# 2-oxoisovalerate dehydrogenase subunit alpha (F5H5P2), Homo sapiens

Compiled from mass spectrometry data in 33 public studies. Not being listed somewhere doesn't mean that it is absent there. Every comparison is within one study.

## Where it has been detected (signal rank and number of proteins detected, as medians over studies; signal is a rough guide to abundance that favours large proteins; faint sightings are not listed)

- pancreatic islets; #680 of 4700 (1 study)
- prefrontal cortex; #1400 of 8500 (1 study)
- proximal tubular epithelial cells; #1300 of 6400 (1 study)
- craniopharyngioma; #1200 of 5300 (1 study)
- T2 cells; #1200 of 4700 (1 study)
- white matter; #1700 of 6900 (1 study)
- HepaRG cells; #1000 of 2200 (1 study)
- Kasumi-1 cells; #1500 of 4200 (1 study)
- BT-20 cells; #2200 of 8100 (1 study)
- A549-ACE2 cells; #2000 of 6300 (1 study)
- breast tumor; #2100 of 6700 (1 study)
- mitral valve; #1500 of 3000 (1 study)
- kidney tubular epithelial cells; #2800 of 9200 (1 study)
- A549-ACE2 cells (Homo sapiens with Severe acute respiratory syndrome coronavirus 2); #2400 of 6300 (1 study)
- ARPE-19 cells; #2800 of 8300 (1 study)
- osteosarcoma cells; #2600 of 7100 (1 study)
- occipital artery; #2000 of 4200 (1 study)
- GSC456 glioblastoma stem cells; #2600 of 7000 (1 study)
- temporal artery; #2200 of 4200 (1 study)
- iPSC-derived astrocytes (Homo sapiens with JC polyomavirus); #3000 of 7600 (1 study)
- T-ALL cells; #3000 of 7500 (1 study)
- giant cell tumor of bone cells; #3000 of 7000 (1 study)
- osteoblasts; #3100 of 7100 (1 study)
- bone marrow mesenchymal stem cells; #3100 of 7100 (1 study)
- T24 cells; #3000 of 5700 (1 study)
- skin; #2300 of 3300 (2 studies, 1900 to 2600)
- SUM159PT cells; #3300 of 7200 (1 study)
- HCT116 cells; #3800 of 7500 (2 studies, 3600 to 4000)
- Hs 578T cells; #3400 of 5800 (1 study)
- MEL202 R625G-DEG cells; #4000 of 7900 (1 study)
- HT-1080 cells; #4300 of 8900 (1 study)
- K029A cells; #4100 of 6300 (1 study)

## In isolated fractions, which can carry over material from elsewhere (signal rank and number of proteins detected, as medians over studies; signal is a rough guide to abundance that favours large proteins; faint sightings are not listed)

- kidney organoids, cellular fraction; #960 of 4100 (1 study)

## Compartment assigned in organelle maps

- mitochondrion; HEK293 cells, CFBE41o- cells

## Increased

- human induced pluripotent stem cells undergoing hepatogenic differentiation | day 12 of HC3X differentiation vs day 0 undifferentiated | 3.3x (n=4)
- human induced pluripotent stem cells undergoing hepatogenic differentiation | day 20 of HC3X differentiation vs day 0 undifferentiated | 3.5x (n=4)
- human iPSC-derived cardiomyocytes | day 60 vs day 5 of maturation, wild type | 7.5x (n=3)
- human K029A melanoma cells | pitavastatin (24 h) vs DMSO, in BRAF-inhibitor resistant cells | 1.3x (n=3)

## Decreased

- human HT-1080 fibrosarcoma cells | elesclomol with CuCl2 vs vehicle (DMSO) | 1.4x (n=3)